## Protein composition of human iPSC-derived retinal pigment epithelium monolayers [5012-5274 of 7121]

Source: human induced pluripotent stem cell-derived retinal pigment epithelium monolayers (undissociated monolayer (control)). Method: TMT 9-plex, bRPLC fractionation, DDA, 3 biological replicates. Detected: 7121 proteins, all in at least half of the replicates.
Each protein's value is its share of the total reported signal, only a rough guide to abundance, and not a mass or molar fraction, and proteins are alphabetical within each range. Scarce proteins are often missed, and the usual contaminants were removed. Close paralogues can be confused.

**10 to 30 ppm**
• ABL2, Tyrosine-protein kinase ABL2
• ACTN2, Alpha-actinin-2
• ADISSP, Adipose-secreted signaling protein
• AGAP1, Arf-GAP with GTPase, ANK repeat and PH domain-containing protein 1
• AKT1S1, Proline-rich AKT1 substrate 1
• AMMECR1/AMMECR1L, Nuclear protein AMMECR1
• ANLN, Anillin
• AP3M2, AP-3 complex subunit mu-2
• ARHGAP29, Rho GTPase-activating protein 29
• ARID5B, AT-rich interactive domain-containing protein 5B
• ARL6IP4, ADP-ribosylation factor-like protein 6-interacting protein 4
• ARSD, Arylsulfatase D
• ATP5MJ, ATP synthase F(0) complex subunit j, mitochondrial
• ATP6V1C2, V-type proton ATPase subunit C 2
• ATP7A, Copper-transporting ATPase 1
• ATXN3, Ataxin-3
• B3GLCT, Beta-1,3-glucosyltransferase
• BBS2, BBSome complex member BBS2
• BBS4, BBSome complex member BBS4
• BCL2L1, Bcl-2-like protein 1
• BLOC1S3, Biogenesis of lysosome-related organelles complex 1 subunit 3
• BOLA3, BolA-like protein 3
• BRPF1, Peregrin
• C9orf78, Splicing factor C9orf78
• CACFD1, Calcium channel flower homolog
• CASP7, Caspase-7
• CASQ2, Calsequestrin-2
• CBLB, E3 ubiquitin-protein ligase CBL-B
• CDKAL1, Threonylcarbamoyladenosine tRNA methylthiotransferase
• CDR2, Cerebellar degeneration-related protein 2
• CEBPB, CCAAT/enhancer-binding protein beta
• CEP104, Centrosomal protein of 104 kDa
• CEP85, Centrosomal protein of 85 kDa
• CHCHD4, Mitochondrial intermembrane space import and assembly protein 40
• CHD6, Chromodomain-helicase-DNA-binding protein 6
• CHKA, Choline kinase alpha
• CHMP3, Charged multivesicular body protein 3
• CHPF, Chondroitin sulfate synthase 2
• CHST14, Carbohydrate sulfotransferase 14
• CLSTN1, Calsyntenin-1
• CLTCL1, Clathrin heavy chain 2
• CLUAP1, Clusterin-associated protein 1
• CMSS1, Protein CMSS1
• COA5, Cytochrome c oxidase assembly factor 5
• COMMD8, COMM domain-containing protein 8
• CPT1A, Carnitine O-palmitoyltransferase 1, liver isoform
• CRLF3, Cytokine receptor-like factor 3
• CSNK1D, Casein kinase I isoform delta
• CSTF2, Cleavage stimulation factor subunit 2
• CTNND2, Catenin delta-2
• CUEDC2, CUE domain-containing protein 2
• DAXX, Death domain-associated protein 6
• DBR1, Lariat debranching enzyme
• DCAKD, Dephospho-CoA kinase domain-containing protein
• DCTN6, Dynactin subunit 6
• DENND1A, DENN domain-containing protein 1A
• DEPDC5, GATOR1 complex protein DEPDC5
• DGAT1, Diacylglycerol O-acyltransferase 1
• DNAAF4, Dynein axonemal assembly factor 4
• DNAH17, Dynein axonemal heavy chain 17
• DNAJB14, DnaJ homolog subfamily B member 14
• DNAJC30, DnaJ homolog subfamily C member 30, mitochondrial
• DNMBP, Dynamin-binding protein
• DPH5, Diphthine methyl ester synthase
• DPM3, Dolichol-phosphate mannosyltransferase subunit 3
• DPP4, Dipeptidyl peptidase 4
• DPY19L4, Probable C-mannosyltransferase DPY19L4
• DTX3, Probable E3 ubiquitin-protein ligase DTX3
• DYNC2I2, Cytoplasmic dynein 2 intermediate chain 2
• ECE1, Endothelin-converting enzyme 1
• ELP4, Elongator complex protein 4
• ENY2, Transcription and mRNA export factor ENY2
• EP300, Histone acetyltransferase p300
• EXOSC2, Exosome complex component RRP4
• F8A1, 40-kDa huntingtin-associated protein
• FAM118B, Protein FAM118B
• FARS2, Phenylalanine--tRNA ligase, mitochondrial
• FBXO22, F-box only protein 22
• FBXW9, F-box/WD repeat-containing protein 9
• FGFR1, Fibroblast growth factor receptor 1
• FHIP1A, FHF complex subunit HOOK-interacting protein 1A
• FITM2, Acyl-coenzyme A diphosphatase FITM2
• FRA10AC1, Protein FRA10AC1
• FRMD4A, FERM domain-containing protein 4A
• FSIP2, Fibrous sheath-interacting protein 2
• FZD6, Frizzled-6
• GALNT12, Polypeptide N-acetylgalactosaminyltransferase 12
• GALNT6, Polypeptide N-acetylgalactosaminyltransferase 6
• GAS6, Growth arrest-specific protein 6
• GLMP, Glycosylated lysosomal membrane protein
• GNG7, Guanine nucleotide-binding protein G(I)/G(S)/G(O) subunit gamma-7
• GNL2, Nucleolar GTP-binding protein 2
• GNPTAB, N-acetylglucosamine-1-phosphotransferase subunits alpha/beta
• GPR107, Protein GPR107
• GPRASP2, G-protein coupled receptor-associated sorting protein 2
• GRAMD1B, Protein Aster-B
• GRB10, Growth factor receptor-bound protein 10
• GSTZ1, Maleylacetoacetate isomerase
• GTF2E2, Transcription initiation factor IIE subunit beta
• HELZ, Probable helicase with zinc finger domain
• HIP1, Huntingtin-interacting protein 1
• HLTF, Helicase-like transcription factor
• HPS4, BLOC-3 complex member HPS4
• IGFBP3, Insulin-like growth factor-binding protein 3
• IKBKG, NF-kappa-B essential modulator
• IL18, Interleukin-18
• IL6ST, Interleukin-6 receptor subunit beta
• INPP4B, Inositol polyphosphate 4-phosphatase type II
• INTS14, Integrator complex subunit 14
• IPO8, Importin-8
• ISCA2, Iron-sulfur cluster assembly 2 homolog, mitochondrial
• JUND, Transcription factor JunD
• KAT7, Histone acetyltransferase KAT7
• KAZN, Kazrin
• KDM2A, Lysine-specific demethylase 2A
• KMT2D, Histone-lysine N-methyltransferase 2D
• LBR, Delta(14)-sterol reductase LBR
• LDAH, Lipid droplet-associated hydrolase
• LIG1, DNA ligase 1
• LRRC20, Leucine-rich repeat-containing protein 20
• LRRC8C, Volume-regulated anion channel subunit LRRC8C
• LTV1, Protein LTV1 homolog
• LYRM7, Complex III assembly factor LYRM7
• MAN1A2, Mannosyl-oligosaccharide 1,2-alpha-mannosidase IB
• MB21D2, Nucleotidyltransferase MB21D2
• MELTF, Melanotransferrin
• METTL2B, tRNA N(3)-cytidine methyltransferase METTL2B
• METTL5, rRNA N(6)-adenosine-methyltransferase METTL5
• MFSD10, Major facilitator superfamily domain-containing protein 10
• MGAT4B, Alpha-1,3-mannosyl-glycoprotein 4-beta-N-acetylglucosaminyltransferase B
• MGME1, Mitochondrial genome maintenance exonuclease 1
• MICA, MHC class I polypeptide-related sequence A
• MIER1, Mesoderm induction early response protein 1
• MINDY2, Ubiquitin carboxyl-terminal hydrolase MINDY-2
• MITF, Microphthalmia-associated transcription factor
• MMGT1, ER membrane protein complex subunit 5
• MOB2, MOB kinase activator 2
• MORC2, ATPase MORC2
• MPC1, Mitochondrial pyruvate carrier 1
• MTMR3, Phosphatidylinositol-3,5-bisphosphate 3-phosphatase MTMR3
• MTO1, 5-taurinomethyluridine-[tRNA] synthase subunit MTO1, mitochondrial
• MYADM, Myeloid-associated differentiation marker
• MYD88, Myeloid differentiation primary response protein MyD88
• N4BP1, NEDD4-binding protein 1
• NACC1, Nucleus accumbens-associated protein 1
• NCK2, Cytoplasmic protein NCK2
• NDUFA6, NADH dehydrogenase [ubiquinone] 1 alpha subcomplex subunit 6
• NECTIN1, Nectin-1
• NHSL3, NHS-like protein 3
• NKTR, NK-tumor recognition protein
• NMI, N-myc-interactor
• NOC4L, Nucleolar complex protein 4 homolog
• NOL4L, Nucleolar protein 4-like
• NSD2, Histone-lysine N-methyltransferase NSD2
• NSD3, Histone-lysine N-methyltransferase NSD3
• NVL, Nuclear valosin-containing protein-like
• OPA3, Optic atrophy 3 protein
• ORC3, Origin recognition complex subunit 3
• ORC4, Origin recognition complex subunit 4
• ORC5, Origin recognition complex subunit 5
• OSBPL6, Oxysterol-binding protein-related protein 6
• PBX3, Pre-B-cell leukemia transcription factor 3
• PCDHB2, Protocadherin beta-2
• PCIF1, mRNA (2'-O-methyladenosine-N(6)-)-methyltransferase
• PDE6D, Retinal rod rhodopsin-sensitive cGMP 3',5'-cyclic phosphodiesterase subunit delta
• PDPK1/PDPK2P, 3-phosphoinositide-dependent protein kinase 1
• PDZD8, PDZ domain-containing protein 8
• PET100, Protein PET100 homolog, mitochondrial
• PEX2, Peroxisome biogenesis factor 2
• PGAM2, Phosphoglycerate mutase 2
• PGAP4, GPI-N-acetylgalactosamine transferase PGAP4
• PHF2, Lysine-specific demethylase PHF2
• PIGN, GPI ethanolamine phosphate transferase 1
• PIK3R1, Phosphatidylinositol 3-kinase regulatory subunit alpha
• PIN4, Peptidyl-prolyl cis-trans isomerase NIMA-interacting 4
• PINX1, PIN2/TERF1-interacting telomerase inhibitor 1
• POLR2L, DNA-directed RNA polymerases I, II, and III subunit RPABC5
• POU2F1/POU2F3, POU domain, class 2, transcription factor 1
• PRPF38A, Pre-mRNA-splicing factor 38A
• PSME3IP1, PSME3-interacting protein
• PTCD1, Pentatricopeptide repeat-containing protein 1, mitochondrial
• PTPRB, Receptor-type tyrosine-protein phosphatase beta
• PYCARD, Apoptosis-associated speck-like protein containing a CARD
• RAB31, Ras-related protein Rab-31
• RAB3B, Ras-related protein Rab-3B
• RAB9B, Ras-related protein Rab-9B
• RASSF2, Ras association domain-containing protein 2
• RAVER2, Ribonucleoprotein PTB-binding 2
• RB1CC1, RB1-inducible coiled-coil protein 1
• RBM4B, RNA-binding protein 4B
• RMND5A, E3 ubiquitin-protein transferase RMND5A
• RNF141, RING finger protein 141
• RNF34, E3 ubiquitin-protein ligase RNF34
• RPAP2, Putative RNA polymerase II subunit B1 CTD phosphatase RPAP2
• RPS6KB1, Ribosomal protein S6 kinase beta-1
• RPUSD2, Pseudouridylate synthase RPUSD2
• RRAS, Ras-related protein R-Ras
• RRP15, RRP15-like protein
• RTN4IP1, NAD(P)H oxidoreductase RTN4IP1, mitochondrial
• SAMD4B, Protein Smaug homolog 2
• SCARA3, Scavenger receptor class A member 3
• SCFD2, Sec1 family domain-containing protein 2
• SCN10A, Sodium channel protein type 10 subunit alpha
• SEC14L3, SEC14-like protein 3
• SEC61G, Protein transport protein Sec61 subunit gamma
• SETD2, Histone-lysine N-methyltransferase SETD2
• SIPA1L3, Signal-induced proliferation-associated 1-like protein 3
• SLC35B2, Adenosine 3'-phospho 5'-phosphosulfate transporter 1
• SLC39A7, Zinc transporter SLC39A7
• SMDT1, Essential MCU regulator, mitochondrial
• SNAPIN, SNARE-associated protein Snapin
• SNUPN, Snurportin-1
• SOX10, Transcription factor SOX-10
• SPDL1, Protein Spindly
• SPON1, Spondin-1
• SPRYD7, SPRY domain-containing protein 7
• SRPX, Sushi repeat-containing protein SRPX
• SSU72, RNA polymerase II subunit A C-terminal domain phosphatase SSU72
• STK10, Serine/threonine-protein kinase 10
• STX10, Syntaxin-10
• STX16, Syntaxin-16
• STXBP6, Syntaxin-binding protein 6
• SUCO, SUN domain-containing ossification factor
• SYNJ2, Synaptojanin-2
• TAF4, Transcription initiation factor TFIID subunit 4
• TBC1D22A, TBC1 domain family member 22A
• TCAIM, T-cell activation inhibitor, mitochondrial
• TDP1, Tyrosyl-DNA phosphodiesterase 1
• TGFBR2, TGF-beta receptor type-2
• THG1L, Probable tRNA(His) guanylyltransferase
• TINAGL1, Tubulointerstitial nephritis antigen-like
• TMA16, Translation machinery-associated protein 16
• TMEM151A, Transmembrane protein 151A
• TMEM168, Transmembrane protein 168
• TMEM9B, Transmembrane protein 9B
• TNFRSF10B, Tumor necrosis factor receptor superfamily member 10B
• TPK1, Thiamine pyrophosphokinase 1
• TRAPPC1, Trafficking protein particle complex subunit 1
• TRAPPC5, Trafficking protein particle complex subunit 5
• TRIP4, Activating signal cointegrator 1
• TRIT1, tRNA dimethylallyltransferase
• TUBGCP6, Gamma-tubulin complex component 6
• TYW1/TYW1B, S-adenosyl-L-methionine-dependent tRNA 4-demethylwyosine synthase TYW1
• UBAC1, Ubiquitin-associated domain-containing protein 1
• UBE2E2, Ubiquitin-conjugating enzyme E2 E2
• UBE2G2, Ubiquitin-conjugating enzyme E2 G2
• UBN1, Ubinuclein-1
• UBR7, Putative E3 ubiquitin-protein ligase UBR7
• UGGT2, UDP-glucose:glycoprotein glucosyltransferase 2
• USP25, Ubiquitin carboxyl-terminal hydrolase 25
• UTP3, Something about silencing protein 10
• VAMP5, Vesicle-associated membrane protein 5
• WDFY3, WD repeat and FYVE domain-containing protein 3
• WIPI2, WD repeat domain phosphoinositide-interacting protein 2
• XPA, DNA repair protein complementing XP-A cells
• XPO4, Exportin-4
• XRCC4, DNA repair protein XRCC4
• YEATS4, YEATS domain-containing protein 4
• ZFPL1, Zinc finger protein-like 1
• ZMYND11, Zinc finger MYND domain-containing protein 11
• ZNF292, Zinc finger protein 292
• ZNF451, E3 SUMO-protein ligase ZNF451
• ZNF462, Zinc finger protein 462